Title: Bos taurus POLDIP2 – DNA polymerase delta interacting protein 2 [A5D9H9]

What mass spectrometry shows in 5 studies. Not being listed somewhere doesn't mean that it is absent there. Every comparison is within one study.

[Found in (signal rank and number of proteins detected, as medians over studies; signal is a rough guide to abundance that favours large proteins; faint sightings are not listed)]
* granulosa cells [no. 680 of 4100 (1 study)]
* cumulus cells [no. 540 of 2100 (1 study)]
* myoblasts [no. 2100 of 4800 (1 study)]
* kidney [no. 2300 of 5200 (1 study)]

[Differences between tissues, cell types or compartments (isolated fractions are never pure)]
* Bos taurus decellularized extracellular matrix; endometrium vs oviduct: 2× higher (n=10)